== CHLRE_12g483950v5 (Malate dehydrogenase) in Chlamydomonas reinhardtii ==

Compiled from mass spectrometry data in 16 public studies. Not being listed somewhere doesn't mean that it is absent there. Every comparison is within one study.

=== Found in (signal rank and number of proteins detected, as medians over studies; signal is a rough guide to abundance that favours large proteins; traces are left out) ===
• cultured cells | no. 53 of 2400 (14 studies, middle half 40 to 110)

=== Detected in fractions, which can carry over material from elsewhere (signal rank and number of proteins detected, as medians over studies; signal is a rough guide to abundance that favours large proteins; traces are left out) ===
• cultured cells, thylakoid membranes | no. 66 of 1300 (1 study)
• cultured cells, extracellular vesicles | no. 310 of 1400 (1 study)